**Trypanosoma brucei Calpain-like protein CALP1.3 (Tb927.1.2120)**

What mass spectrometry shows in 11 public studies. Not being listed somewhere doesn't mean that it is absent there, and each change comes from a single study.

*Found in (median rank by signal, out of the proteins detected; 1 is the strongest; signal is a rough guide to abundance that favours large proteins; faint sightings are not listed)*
bloodstream-form parasites (Trypanosoma brucei brucei with Mus musculus) — #960 of 5300 (1 study)
cultured cells — #1300 of 3500 (7 studies, 870 to 2400)
bloodstream form — #1400 of 3900 (1 study)

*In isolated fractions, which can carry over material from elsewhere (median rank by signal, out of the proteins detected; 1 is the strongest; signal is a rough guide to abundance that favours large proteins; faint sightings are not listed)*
cultured cells, mitochondria-enriched fraction — #760 of 3000 (2 studies, 710 to 810)

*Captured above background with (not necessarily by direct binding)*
CARP3-BirA* proximity labelling vs control [streptavidin pull-downs from Trypanosoma brucei bloodstream forms]: 59× (n=3)